Gallus gallus Citrate synthase (CS)

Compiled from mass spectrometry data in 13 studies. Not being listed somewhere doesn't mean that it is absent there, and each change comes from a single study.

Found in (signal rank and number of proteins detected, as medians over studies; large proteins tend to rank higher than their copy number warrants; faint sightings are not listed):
brain: no. 56 of 6300 (1 study)
chondrogenic micromass culture: no. 81 of 5900 (1 study)
midbrain: no. 130 of 5800 (1 study)
DT40 cells: no. 140 of 5100 (2 studies, 75 to 200)
breast muscle: no. 200 of 840 (2 studies, 160 to 230)
bursa of Fabricius (Gallus gallus with Reticuloendotheliosis virus): no. 850 of 5600 (1 study)
liver: no. 690 of 3300 (2 studies, 580 to 800)
skeletal muscle: no. 530 of 1000 (1 study)
embryonic fibroblasts: no. 1200 of 2300 (1 study)

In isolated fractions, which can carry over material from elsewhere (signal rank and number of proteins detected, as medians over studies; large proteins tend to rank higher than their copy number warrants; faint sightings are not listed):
pectoralis major muscle, sarcoplasmic reticulum: no. 210 of 1700 (1 study)
DT40 cells, chromatin: no. 1400 of 5700 (1 study)

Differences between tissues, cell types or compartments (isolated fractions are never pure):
migrasomes (trypsin) vs cell body — Gallus gallus embryo cells — 1.9-fold higher (n=2)